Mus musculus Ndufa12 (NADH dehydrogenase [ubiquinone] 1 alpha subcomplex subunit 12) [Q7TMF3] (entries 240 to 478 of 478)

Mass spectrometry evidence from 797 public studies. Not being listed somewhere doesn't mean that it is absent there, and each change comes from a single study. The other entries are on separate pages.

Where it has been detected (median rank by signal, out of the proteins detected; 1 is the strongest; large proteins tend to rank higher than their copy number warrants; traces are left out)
cecal submucosal edema [rank 1300 of 2100 (1 study)]
lymph node fibroblastic reticular cells [rank 1500 of 2800 (1 study)]
neocortex [rank 2100 of 5100 (1 study)]
abscess interface (Mus musculus with Staphylococcus aureus) [rank 1400 of 2200 (1 study)]
bone marrow-derived macrophages [rank 2300 of 6200 (8 studies, middle half 2200 to 2700)]
retinal progenitor cells [rank 2100 of 4700 (1 study)]
glomerular endothelial cells [rank 1900 of 4000 (1 study)]
kidney abscess (Mus musculus with Staphylococcus aureus) [rank 1400 of 2100 (1 study)]
naive CD4+ T cells [rank 1900 of 3800 (3 studies, 1400 to 3000)]
somites [rank 2600 of 7500 (1 study)]
pericytes [rank 2200 of 5000 (1 study)]
reprogrammed hepatocytes [rank 1900 of 3800 (1 study)]
anterior presomitic mesoderm [rank 2600 of 7500 (1 study)]
ML-1 cells [rank 2500 of 7000 (1 study)]
embryonic stem cells [rank 2200 of 5200 (21 studies, middle half 1800 to 2600)]
lymph node T cells [rank 2600 of 7000 (1 study)]
podocytes [rank 2300 of 5500 (2 studies, 1600 to 3000)]
MEF cells [rank 2200 of 5100 (1 study)]
cancer-associated fibroblasts [rank 2400 of 5500 (1 study)]
AML cells [rank 2400 of 5600 (1 study)]
Ba/F3 cells [rank 2300 of 5300 (2 studies, 2000 to 2600)]
posterior presomitic mesoderm [rank 2800 of 7400 (1 study)]
Hoxb8 progenitor cells [rank 2300 of 4800 (1 study)]
activated CD4+ T cells [rank 2300 of 4800 (1 study)]
B16-F10 cells [rank 2900 of 7400 (1 study)]
Pfa1 cells [rank 2100 of 4100 (1 study)]
muscle satellite cells [rank 1700 of 2700 (1 study)]
NCU10K cells [rank 2000 of 3600 (1 study)]
granulosa cells [rank 1900 of 3200 (1 study)]
reticulocytes [rank 1700 of 2700 (1 study)]
peritoneal mast cells [rank 2300 of 4700 (1 study)]
skin [rank 1700 of 2600 (3 studies, 1100 to 1800)]
LLC cells [rank 2500 of 5500 (1 study)]
peritoneal exudate cells [rank 2400 of 4700 (1 study)]
blood basophils [rank 2100 of 3700 (1 study)]
AML12 cells [rank 2300 of 4100 (3 studies, 1800 to 2300)]
iKras PDAC cells [rank 2500 of 5100 (1 study)]
head [rank 2700 of 5800 (1 study)]
cortical thymic epithelial cells [rank 1900 of 2900 (1 study)]
germinal vesicle oocytes [rank 2200 of 3800 (2 studies, 1000 to 3300)]
cytotoxic T cells [rank 2900 of 6600 (5 studies, 2500 to 3600)]
bone marrow neutrophils [rank 2300 of 4000 (3 studies, 2200 to 2800)]
B16 cells [rank 2700 of 5600 (1 study)]
NIH-3T3 cells [rank 2600 of 5000 (2 studies)]
Hoxb8-derived macrophages [rank 2400 of 4300 (1 study)]
skin fibroblasts [rank 2800 of 5400 (1 study)]
pre-B cells [rank 2100 of 3100 (1 study)]
BMA3.1A7 cells [rank 2900 of 5500 (1 study)]
fetal liver HSPCs [rank 2400 of 3800 (1 study)]
colon (Mus musculus with Citrobacter rodentium) [rank 2700 of 4700 (1 study)]
natural killer cells [rank 2700 of 4600 (1 study)]
MutuDC cells [rank 3100 of 6400 (1 study)]
lung adenocarcinoma cells [rank 3000 of 5500 (1 study)]
lung neutrophils [rank 2600 of 4000 (2 studies, 2600 to 2700)]
mIMCD-3 cells [rank 2900 of 5100 (2 studies, 2700 to 3100)]
lung fibroblasts [rank 3600 of 7100 (1 study)]
embryo head [rank 3700 of 7400 (1 study)]
bEnd.3 cells [rank 3500 of 5300 (2 studies, 3300 to 3800)]
E0771 cells [rank 4200 of 6000 (1 study)]

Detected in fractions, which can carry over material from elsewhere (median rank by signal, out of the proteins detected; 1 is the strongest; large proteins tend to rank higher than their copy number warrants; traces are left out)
heart, membranes [rank 96 of 3800 (2 studies, 95 to 97)]
kidney, extracted fraction [rank 78 of 2300 (1 study)]
heart, integral membranes [rank 71 of 1100 (1 study)]
heart, mitochondria [rank 87 of 890 (15 studies, middle half 53 to 110)]
skeletal muscle, mitochondria [rank 78 of 680 (2 studies, 44 to 110)]
kidney tubular epithelial cells, mitochondria [rank 110 of 1400 (1 study)]
hippocampus, autophagic vesicles [rank 140 of 1800 (1 study)]
heart, decellularized extracellular matrix [rank 180 of 2600 (1 study)]
brain, mitochondria [rank 170 of 2400 (3 studies, 160 to 200)]
striatum, synaptic membranes [rank 190 of 2700 (2 studies, 140 to 240)]
striatum, synaptic mitochondria [rank 130 of 1000 (1 study)]
cortical neuron soma, soma [rank 310 of 5800 (1 study)]
skeletal muscle, soluble fraction [rank 230 of 3100 (1 study)]
retina outer nuclear layer, outer nuclear layer [rank 240 of 3200 (1 study)]
brown adipose tissue, mitochondria [rank 150 of 1100 (7 studies, 96 to 230)]
skeletal muscle, integral membranes [rank 160 of 1100 (1 study)]
brain and spinal cord, myelin [rank 360 of 4400 (1 study)]
synaptosomes [rank 260 of 2300 (2 studies, 260 to 270)]
hippocampus, P2 membrane fraction [rank 300 of 2900 (1 study)]
cerebral cortex, synaptoneurosomes [rank 430 of 5500 (2 studies, 280 to 570)]
kidney, mitochondria [rank 200 of 1100 (2 studies, 190 to 200)]
brown adipocytes, mitochondria [rank 340 of 3200 (1 study)]
inferior colliculus, synaptosome-enriched P2 fraction [rank 410 of 4700 (1 study)]
hippocampus, synaptosomes [rank 370 of 3900 (6 studies, 260 to 710)]
retina photoreceptor segments, photoreceptor segments [rank 340 of 3000 (1 study)]
kidney, integral membranes [rank 260 of 1700 (1 study)]
kidney, nuclear extract [rank 530 of 7200 (1 study)]
brain, synaptic vesicles [rank 370 of 3100 (1 study)]
brain microvessels, microvascular fragments [rank 640 of 9100 (1 study)]
cerebral cortex, synaptosomes [rank 560 of 6400 (2 studies, 410 to 710)]
brain, myelin [rank 290 of 1600 (1 study)]
cerebral cortex, synaptic membranes [rank 250 of 1100 (1 study)]
brain, synaptoneurosomes [rank 520 of 4300 (1 study)]
skeletal muscle, myofibrillar fraction [rank 260 of 1100 (1 study)]
neocortex, polysomes [rank 350 of 2000 (1 study)]
skeletal muscle, insoluble fraction [rank 350 of 1800 (1 study)]
liver, mitochondria [rank 370 of 1900 (6 studies, 320 to 650)]
liver, membranes [rank 510 of 3500 (1 study)]
intestinal organoids, mitochondria [rank 460 of 2700 (1 study)]
cortical neuron neurites, neurites [rank 610 of 4500 (1 study)]
bone marrow, membranes [rank 830 of 8500 (1 study)]
macrophages, ribosomes [rank 340 of 1400 (1 study)]
brain, membranes [rank 600 of 3900 (3 studies, 250 to 710)]
spleen, integral membranes [rank 450 of 2200 (1 study)]
urinary bladder, integral membranes [rank 420 of 1800 (1 study)]
spinal cord, insoluble fraction [rank 620 of 3800 (1 study)]
liver, cytoplasm [rank 830 of 6600 (1 study)]
heart left ventricle, soluble fraction [rank 810 of 5500 (1 study)]
embryonic stem cells, nucleus [rank 910 of 6700 (1 study)]
gastrocnemius muscle, soluble fraction [rank 790 of 4300 (1 study)]
striatum synaptosomes, synaptosomes [rank 610 of 2500 (1 study)]
forebrain, integral membranes [rank 540 of 1900 (1 study)]
intestine, integral membranes [rank 540 of 1900 (1 study)]
C2C12 cells, nucleus [rank 960 of 5800 (1 study)]
brain, synaptosomes [rank 540 of 1800 (1 study)]
liver, nuclear extract [rank 1000 of 6500 (1 study)]
frontal cortex, synaptosomes [rank 760 of 3100 (1 study)]
hippocampus, FACS-sorted mossy fiber synaptosomes [rank 710 of 2400 (1 study)]
GT1-7 cells, mitochondria [rank 870 of 3400 (1 study)]
GT1-7 cells, light organelle pellet [rank 900 of 3500 (1 study)]
cerebral cortex, cytosol [rank 1900 of 8200 (1 study)]
lung, nuclear extract [rank 1900 of 7400 (1 study)]
striatum, synaptosomes [rank 2200 of 7800 (1 study)]

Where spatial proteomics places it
mitochondrion [cortical neurons, liver, E14TG2a cells]

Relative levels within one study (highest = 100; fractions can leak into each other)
heart mitochondria 100, kidney mitochondria 42, brown adipose tissue mitochondria 25, liver mitochondria 23
right ventricle 100, left ventricle 33, left atrium 28, right atrium 26
heart 100, kidney 80, telencephalon 57, liver 52, down to spleen 41
brain 100, kidney 81, liver 50
kidney 100, lung 28, spleen 4, thymus 2
skeletal muscle 100, muscle-tendon junction 69, tendon 28
kidney 100, brain 78, liver 56
heart 100, brain 29, skeletal muscle 28, stomach 23, down to small intestine 4
dorsal spinal cord 100, dorsal root ganglion 34, sciatic nerve 31, paw skin 14
fractions of 4T1 cells: motile vesicles 100, 2800 g pellet 80, blebbisomes 54, large extracellular vesicles 15, down to small extracellular vesicles 1

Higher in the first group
biceps femoris muscle of young mice; voluntary wheel running vs sedentary, male mice at ZT4: 1.5-fold (n=3)
membrane fraction of bone marrow cells from INR leukemic mice co-cultured with bone marrow endothelial cells; Compound 27 Elovl1 inhibitor (7 days) vs vehicle: 1.6-fold (n=3)
brain of C57BL/6J mice; 4 weeks vs 1 week of age: 2.8-fold (n=9)
brown adipose tissue of mice; 12 weeks high-fat diet vs chow diet, in wild type: 1.4-fold (n=4)
C2C12 mouse myoblast cells; Zbed6 knockout vs wild type: 2.5-fold
primary CD4+ T cells from mice transduced with an empty vector; CD3/CD28 activation for 48 h vs non-stimulated, empty vector: 1.5-fold (n=4)
mouse embryonic fibroblasts and early iPSC colonies during reprogramming with Yamanaka factors; CYLD-deficient vs wild-type, day 3 of reprogramming: 2.5-fold (n=3)
mouse embryonic fibroblasts and early iPSC colonies during reprogramming with Yamanaka factors; CYLD-deficient vs wild-type, day 4 of reprogramming: 2.6-fold (n=3)
immortalized mouse embryonic fibroblasts; Lonp1 siRNA knockdown (48 h) vs non-targeting siRNA: quantified only in LONP1 KD (n=3)
cultured mouse keratinocytes co-cultured with dermal fibroblasts; Foxn1 overexpression vs GFP control, both in normoxia: 1.6-fold
kidney of C57BL/6J mice; 4 weeks vs 1 week of age: 3-fold (n=10)
oocyte-like cells (mini-oocytes) induced in culture from mouse embryonic stem cells vs fully grown oocytes collected from ovaries of mice; 4F mini-oocytes (day 21) vs in vivo fully grown oocytes: 1.5-fold (n=3)
primary hepatocytes isolated from liver of adult male C57BL/6NTac mice and 2D-cultured vs liver of adult male C57BL/6NTac mice; 24 h 2D culture of primary hepatocytes vs whole liver: 1.7-fold (n=8)
laser-microdissected type I fibers of soleus and tibialis anterior muscle from mice; homozygous R349P desmin knock-in vs wild type, type I fibers: 1.8-fold (n=3)
sorted male germ cells from mouse testis; early pachytene vs zygotene spermatocytes: 1.6-fold (n=3)
subcutaneous white adipose tissue of male C57BL/6J mice; cold (5 °C) vs thermoneutral (30 °C), 3 weeks: 5.3-fold (n=5)

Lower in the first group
primary B cells from mouse lymph nodes; activated vs naive: 1.6-fold (n=3)
B cells purified from lymph nodes of adult C57BL/6 mice; anti-CD40 (40 h) vs naive: 1.5-fold (n=3)
B cells purified from lymph nodes of adult C57BL/6 mice; anti-IgM (40 h) vs naive: 1.7-fold (n=3)
B cells purified from lymph nodes of adult C57BL/6 mice; anti-IgM + anti-CD40 (40 h) vs naive: 1.8-fold (n=3)
B cells purified from lymph nodes of adult C57BL/6 mice; anti-IgM + anti-CD40 + IL-4 (40 h) vs naive: 1.6-fold (n=3)
brown adipose tissue of adult mice; germline Ucp1 knockout vs wild type: 1.9-fold (n=8)
brown adipose tissue of mice; Emc3 knockout vs floxed control: 1.5-fold (n=3)
C2C12 mouse myotubes; sorafenib vs DMSO: 3.2-fold (n=3)
mouse C3H10T1/2 cells; Acly shRNA knockdown vs control: 1.6-fold (n=3)
cerebellum of adult mice; insulin glargine vs vehicle, in Atm knockout: 1.8-fold (n=3)
EpCAM+ colonic epithelial cells sorted from distal colon of C57BL/6 mice; wild-type C. rodentium-attached cells (6 dpi) vs uninfected: 1.6-fold (n=3)
EpCAM+ colonic epithelial cells sorted from distal colon of C57BL/6 mice; CRM12 C. rodentium-attached cells (6 dpi) vs uninfected: 1.5-fold (n=3)
in vitro activated cytotoxic T lymphocytes from mouse, maintained in IL-2; Usp30 knockout vs wild type, IL-2 maintained: 3-fold (n=4)
in vitro activated cytotoxic T lymphocytes from mouse, maintained in IL-2; Usp30 knockout vs wild type, both restimulated with anti-CD3 for 4.5 h: 2.9-fold (n=4)
in vitro activated cytotoxic T lymphocytes from mouse, maintained in IL-2; Usp30 knockout vs wild type, both restimulated with anti-CD3 for 4.5 h plus cycloheximide: 3.2-fold (n=4)
mouse embryonic fibroblasts and early iPSC colonies during reprogramming with Yamanaka factors; day 3 vs day 0 of reprogramming, wild-type: 3-fold (n=3)
mouse embryonic fibroblasts and early iPSC colonies during reprogramming with Yamanaka factors; day 3 vs day 0 of reprogramming, CYLD-deficient: 1.8-fold (n=3)
mouse embryonic fibroblasts; 1.5 mM IMT (48 h) vs untreated control: 4.5-fold (n=4)
mouse E14Tg2a embryonic stem cells; serum/LIF steady state vs 2iL ground state: 2.2-fold (n=3)
mouse E14Tg2a embryonic stem cells; 2iL to serum/LIF for 1 day vs 2iL: 1.6-fold (n=3)
mouse E14Tg2a embryonic stem cells; 2iL to serum/LIF for 3 days vs 2iL: 1.8-fold (n=3)
epiblast-like cells differentiated for 48 h from mouse J1 embryonic stem cells vs naive mouse J1 embryonic stem cells cultured in 2i/LIF; epiblast-like cells (48 h differentiation) vs naive embryonic stem cells, both wild type: 1.5-fold (n=3)
epididymal visceral white adipose tissue of mice; 8 weeks high-fat diet vs 8 weeks regular chow: 2.3-fold (n=5)
epididymal visceral white adipose tissue of mice; 4 weeks high-fat diet then 4 weeks chow vs 8 weeks regular chow: 2.1-fold (n=5)
mouse embryonic stem cell-derived gastruloids; 48 h vs 0 h: 1.8-fold (n=3)
medium conditioned for 24 h by gonadal white adipose tissue adipocytes from high-fat-diet-fed mice; medium from Atg7 knockout adipocytes vs medium from wild type adipocytes, both on high-fat diet: 1.8-fold (n=4)
heart mitochondria isolated from 17-week-old mice; Clpp knockout vs wild type: 1.6-fold (n=3)
ultrapure mitochondria isolated from hearts of 11-week-old mice; Ssbp1 knockout vs control: 4.6-fold (n=5)
ultrapure mitochondria isolated from hearts of 17-week-old mice; Ssbp1 knockout vs control: 10-fold (n=5)
heart tissue of mice; heterozygous Chchd10 mutant knock-in vs wild type: 2.2-fold (n=4)
Percoll-purified mitochondria from hearts of mice; Polrmt knockout vs control: 4.6-fold (n=9)
Percoll-purified mitochondria from hearts of mice; Tfam knockout vs control: 9.2-fold (n=2)
Percoll-purified mitochondria from hearts of mice; Mterf4 knockout vs control: 13-fold (n=4)
Percoll-purified mitochondria from hearts of mice; Lrpprc knockout vs control: 2.3-fold (n=3); this study has 2 more such comparisons
Percoll-purified heart mitochondria of 12-week-old C57BL/6N mice; Slirp knockout vs wild type: 1.6-fold (n=5)
heart tissue of mice; Barth syndrome model vs wild type, both given solvent: 2.2-fold (n=3)
heart of mice fed regular chow or nicotinamide riboside chow; Taz knockout vs wild type, both on regular chow: 3.7-fold (n=6)
left ventricular cardiac tissue of six-month-old mice; desmin knock-out vs wild type: 1.6-fold (n=5)
NP-40 soluble fraction of left ventricles of 14-17 week old mice; Rbm20 P635L knock-in vs wild type: 1.3-fold (n=6)
NP-40 soluble fraction of left ventricles of 14-17 week old mice; Rbm20 R636Q knock-in vs wild type: 1.6-fold (n=6)
left ventricular heart tissue of mice with cardiomyocyte-selective Rhot1/2 deletion or controls; cardiomyocyte Rhot1/2 knockout vs control, at 4 weeks of age: 1.6-fold (n=6)
neutrophils differentiated from mouse Hoxb8 cells for 4 days vs mouse Hoxb8 cell-derived progenitors, before differentiation; day 4 neutrophils vs day 0 progenitors, control cells: 2.1-fold (n=3)
immortalized adult-derived mouse microglial (IMG) cells; LPS (24 h) vs untreated, in wild type cells: 1.9-fold (n=3)
immortalized adult-derived mouse microglial (IMG) cells; LPS (24 h) vs untreated, in Kdm5b knockout cells: 1.6-fold (n=3)
inguinal white adipose tissue of adult male C57BL/6J mice; high-fat diet-induced obesity vs chow-fed control: 2.2-fold (n=5)
intestinal crypts from 100-day-old Apc+/Min mice; Stard7 intestinal epithelial knockout vs Stard7 floxed control, in Apc+/Min mice: 1.5-fold (n=5)
intestinal epithelial cells isolated from the colon of mice; wild-type Citrobacter rodentium infection vs uninfected: 1.4-fold (n=2)
kidney of adult mice; unilateral ureteral obstruction vs sham operation: 3.6-fold (n=5)
mouse kidney medullary (KM) cells; ethanol vs untreated, in wild-type cells: 2.2-fold (n=3)
mitochondria isolated from liver of adult C3H/HeJ mice; DEN-induced tumor vs nontumor tissue of DEN-treated mice: 1.6-fold (n=9)
liver of C57BL/6N-background mice; Apc/Smad4 intestinal cancer cachexia vs wild-type littermates, males: 1.3-fold (n=2)
liver tissue of adult male C57BL/6N mice on a chow diet; IMT vs vehicle, both on a chow diet: 2.8-fold (n=3)
liver tissue of adult male C57BL/6N mice on a high-fat diet; IMT vs vehicle, both on a high-fat diet: 3.1-fold (n=3)
ultrapure mitochondria isolated from liver of adult male C57BL/6N mice on a chow diet; IMT vs vehicle, both on a chow diet: 2.8-fold (n=3)
ultrapure mitochondria isolated from liver of adult male C57BL/6N mice on a high-fat diet; IMT vs vehicle, both on a high-fat diet: 3.3-fold (n=3)
peptidisc membrane protein library from liver of mice; high-fat diet with ethanol in drinking water vs untreated: 1.7-fold (n=3)
cytoplasmic fraction of livers from 3-month-old C57BL/6 mice; hepatocyte-specific Atg7 knockout vs control: 1.7-fold
mouse macrophages in culture; Neisseria OMVs (50 µg/mL, 24 h) vs PBS: 4.7-fold (n=3)
allograft tumors of mouse melanoma cells grown in C57BL/6 mice; Ndufs4 knockout vs non-targeting control: 5.1-fold (n=4)
mouse MH22a hepatoma cells; tirapazamine-resistant subline (kept in 5 µM tirapazamine) vs parental line: 1.3-fold (n=3)
YFP-high sorted Purkinje neurons of mice; Mfn2 knockout vs control, at 8 weeks: 1.8-fold (n=3)
mouse RAW264.7 macrophage cell line; IFN-γ and LPS (24 h) vs untreated: 2.5-fold (n=3, technical repeats)
RAW264.7-Dox-Cas9 mouse macrophage cells with Cas9 induced by doxycycline; LPS vs untreated, in ROSA control knockout cells: 1.7-fold (n=3)
right ventricle of mice; Pkp2 conditional knockout vs control: 1.7-fold (n=5)
skeletal muscle of C57BL/6N mice; CAG-TFAM overexpression vs control: 3.9-fold (n=4)
striatum of 30-week-old male mice; PolgA mtDNA mutator vs wild type, both sedentary: 1.3-fold (n=4)
visceral white adipose tissue of adult male C57BL/6 mice; high-fat diet vs control diet: 1.6-fold (n=6)

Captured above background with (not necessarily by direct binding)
antibody-guided proximity-labeling pull-downs from mouse RAW264.7 macrophage cells; SSBP1 antibody vs PABPC1 antibody: 3.3-fold (n=3)

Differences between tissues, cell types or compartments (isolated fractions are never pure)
extracellular vesicles from mouse 4T1 breast cancer cells; MoVes vs small EVs: 90-fold higher (n=3)
extracellular vesicles from mouse 4T1 breast cancer cells; MoVes vs large EVs: 6-fold higher (n=3)
Mus musculus; GFP-positive interneurons vs GFP-negative cells, both from sham mice: 2.7-fold higher (n=6)
Mus musculus; dorsal spinal cord vs dorsal root ganglia: 2.9-fold higher (n=6)
Mus musculus mitochondria; heart vs brown adipose tissue: 4.4-fold higher (n=5)
Mus musculus; heart vs skeletal muscle: 2.2-fold higher (n=4)
Mus musculus mitochondria; kidney vs liver: 1.9-fold higher (n=5)
Mus musculus nuclear extract; kidney vs liver, ZT4: 2.2-fold higher (n=3)
Mus musculus nuclear extract; kidney vs liver, ZT7: 4.7-fold higher (n=3)
Mus musculus; abscess vs cortex, 10 days post infection: quantified only in Cortex 10 dpi (n=2)
Mus musculus mitochondria; liver vs heart: 4.3-fold lower (n=5)
Mus musculus; liver vs kidney: 1.5-fold lower (n=4)
Mus musculus; liver vs brain: 2-fold lower (n=2)
Mus musculus; liver vs brain: 1.4-fold lower (n=2)
Mus musculus; lung vs kidney: 4.1-fold lower (n=3)
Mus musculus membranes; lung vs liver: 2.2-fold lower (n=3)
Mus musculus nuclear extract; lung vs liver, ZT7: 1.7-fold higher (n=3)
Mus musculus nuclear extract; lung vs liver, ZT10: 3.3-fold lower (n=3)
heart tissue of mice; right atrium vs right ventricle: 3.8-fold lower (n=3)
soleus muscle of mice, dissected into parts; tendon vs central muscle: 3.6-fold lower (n=4)
soleus muscle of mice, dissected into parts; tendon vs muscle-tendon junction: 2.6-fold lower (n=4)
Mus musculus; thymus vs spleen: 2.3-fold lower (n=3)